Title: nuoK NADH-quinone oxidoreductase subunit K, Pseudomonas aeruginosa

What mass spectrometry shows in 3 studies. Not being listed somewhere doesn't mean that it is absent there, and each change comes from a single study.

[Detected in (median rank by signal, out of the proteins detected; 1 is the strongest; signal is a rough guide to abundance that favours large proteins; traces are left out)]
cultured cells  rank 2000 of 4100 (1 study)

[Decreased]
nutrient-replete growth vs 48 h nitrogen starvation [Pseudomonas aeruginosa UCBPP-PA14 cells in MOPS minimal medium]: 2.9× (n=4)
10 h vs 1 h of growth [Pseudomonas aeruginosa PA14 liquid cultures]: 1.8× (n=4)